== ABCB11 Bile salt export pump, Homo sapiens [O95342] ==

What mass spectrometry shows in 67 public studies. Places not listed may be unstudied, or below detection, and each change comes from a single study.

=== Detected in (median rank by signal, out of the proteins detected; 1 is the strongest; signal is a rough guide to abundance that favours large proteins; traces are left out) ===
  bile — no. 140 of 2000 (2 studies, 120 to 160)
  hepatocytes — no. 780 of 3500 (7 studies, 500 to 1500)
  liver spheroids — no. 1000 of 5900 (1 study)
  pheochromocytoma cells — no. 990 of 3600 (1 study)
  RCC4 cells — no. 1500 of 6300 (1 study)
  liver — no. 1500 of 4800 (18 studies, middle half 1100 to 2000)
  ReN-derived astrocytes — no. 1100 of 2300 (1 study)
  primary hepatocytes — no. 1700 of 5400 (2 studies, 1600 to 1700)
  hepatocyte spheroids — no. 1500 of 3400 (2 studies, 1500 to 1600)
  pancreatic stellate cells — no. 1700 of 4200 (1 study)
  pancreatic duct-like organoids — no. 2000 of 3900 (1 study)
  adrenal gland — no. 2100 of 3600 (1 study)
  metastatic pancreatic ductal adenocarcinoma tumor — no. 3100 of 7000 (1 study)
  brain microvascular endothelial cells — no. 3100 of 5900 (2 studies, 1100 to 5100)
  bile duct — no. 3100 of 4600 (1 study)
  gastric cancer cell lines — no. 4200 of 7500 (1 study)
  HepG2 cells — no. 4200 of 7400 (4 studies, 2000 to 5700)
  colorectal cancer organoids — no. 4000 of 6200 (1 study)
  Caco-2 cells (Homo sapiens with Severe acute respiratory syndrome coronavirus 2) — no. 4400 of 7400 (1 study)
  Calu-3 cells — no. 4600 of 7400 (1 study)
  Caco-2 cells — no. 4700 of 7400 (1 study)
  Calu-3 cells (Homo sapiens with Severe acute respiratory syndrome coronavirus 2) — no. 5000 of 7400 (1 study)
  HEK293 cells — no. 5500 of 8700 (3 studies, 4800 to 5800)
  mammary xenograft tumor (Homo sapiens with Mus musculus) — no. 5400 of 8300 (1 study)
  U2OS cells — no. 5400 of 8000 (1 study)

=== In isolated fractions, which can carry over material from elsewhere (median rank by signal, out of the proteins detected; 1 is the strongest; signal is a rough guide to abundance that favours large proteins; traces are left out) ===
  liver, low-speed pellet — no. 540 of 3600 (1 study)
  liver, microsomes — no. 720 of 3800 (1 study)
  amniotic fluid, extracellular vesicles — no. 1100 of 4100 (2 studies, 980 to 1100)
  NB-EBC1 cells, plasma membrane — no. 1300 of 5000 (1 study)

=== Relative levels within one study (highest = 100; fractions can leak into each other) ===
  SK-MEL-1 cells 100, G-361 cells 13, SK-MEL-3 cells 7, A375 cells 7

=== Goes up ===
  human HCC827 lung adenocarcinoma cells; gefitinib-resistant HCC827/GR vs parental HCC827: quantified only in GR resistant (n=3)
  human HEK293 wild-type cells; hypoxia (1% O2, 1 week) vs normoxia (21% O2): 1.8-fold (n=3)
  H9 human embryonic stem cells differentiating into induced neurons by NGN2 induction; day 1 vs day 0 of neuronal differentiation: 3.4-fold (n=2)
  H9 human embryonic stem cells differentiating into induced neurons by NGN2 induction; day 2 vs day 0 of neuronal differentiation: 3.4-fold (n=2)
  H9 human embryonic stem cells differentiating into induced neurons by NGN2 induction; day 4 vs day 0 of neuronal differentiation: 2.9-fold (n=2)
  H9 human embryonic stem cells differentiating into induced neurons by NGN2 induction; day 6 vs day 0 of neuronal differentiation: 3.4-fold (n=2); this study has 3 more such comparisons
  human Ff-I01 iPSCs differentiated into hepatocyte-like cells in 2D culture; day 21 of differentiation vs day 0 iPSCs: 3.5-fold (n=3)
  human K562 chronic myeloid leukemia cells and their imatinib-resistant derivative ImR; imatinib-resistant ImR vs parental K562, both drug-free: 6.7-fold (n=4)
  fresh-frozen tumour tissue from patients with liver or bile duct cancers; hepatocellular carcinoma vs intrahepatic cholangiocarcinoma on normal liver: 5.4-fold (n=6)
  human NCI-H1944 lung adenocarcinoma cells; IFN-γ (24 h) vs no IFN-γ, both with negative control siRNA: 1.5-fold (n=3)
  human NCI-H1944 lung adenocarcinoma cells; IFN-γ (48 h) vs no IFN-γ, both with negative control siRNA: 1.7-fold (n=3)
  human SH-SY5Y neuroblastoma cells; retinoic acid then retinoic acid plus TPA in 10% FBS for 6 days vs undifferentiated: 5.8-fold (n=3)

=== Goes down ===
  adrenal gland tissue from children; adrenocortical tumour vs normal adrenal tissue: 1.7-fold (n=32)
  primary human brain microvascular endothelial cells; paraquat (100 µM, 24 h) vs untreated: 1.8-fold (n=3)
  human Calu-3 cells; SARS-CoV-2 infection (24 h) vs mock: 1.3-fold (n=3)
  human CHLA-10 Ewing sarcoma cells with doxycycline-inducible EWSR1-FLI1 shRNA; doxycycline-induced EWSR1-FLI1 knockdown vs untreated: 1.7-fold (n=3)
  human neural stem cells differentiated in culture for 14 days vs human neural stem cells in culture; 14 days of differentiation (PBS) vs undifferentiated: quantified only in undifferentiated (n=3)
  ileal biopsies from patients with Crohn's disease; ulcer edge vs paired non-involved tissue: 1.7-fold (n=8)
  liver tissue from patients with hepatocellular carcinoma; hepatocellular carcinoma tumor vs adjacent non-tumor tissue: 3.3-fold (n=124)
  liver tissue of hepatocellular carcinoma patients; hepatocellular carcinoma tumor vs matched adjacent non-tumor tissue: 4-fold (n=8)
  formalin-fixed paraffin-embedded liver tissue from patients with hepatocellular carcinoma; lymphocyte-rich hepatocellular carcinoma vs adjacent normal tissue: 6.9-fold (n=13)
  RIPA-soluble protein fraction of human liver tissue; severe alcohol-related hepatitis vs healthy liver: 2-fold (n=11)
  RIPA-soluble protein fraction of human liver tissue; severe alcohol-related hepatitis vs alcohol-related cirrhosis: 1.6-fold (n=12)
  liver biopsies from adults; hepatocellular carcinoma vs healthy liver: 6.1-fold (n=3)
  human UM-Chor1 chordoma cells expressing Cas9; TBXT-inhibiting DARPin D4 vs control DARPin E3_5, both with non-targeting sgRNA: quantified only in control (n=3)
  human UM-Chor1 chordoma cells expressing Cas9; TBXT-inhibiting DARPin D4 vs control DARPin E3_5, both with IGFBP3 knockout: 1.6-fold (n=3)

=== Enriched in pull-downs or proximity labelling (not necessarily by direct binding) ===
  StcE E447D mucin pull-downs from human OVCAR-3 ovarian cancer cell lysate vs human OVCAR-3 ovarian cancer cell lysate; StcE E447D pull-down vs unenriched lysate: 350-fold (n=3)

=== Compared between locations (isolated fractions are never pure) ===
  Homo sapiens; liver sinusoidal endothelial cells vs hepatocytes: quantified only in Hepatocytes (n=3)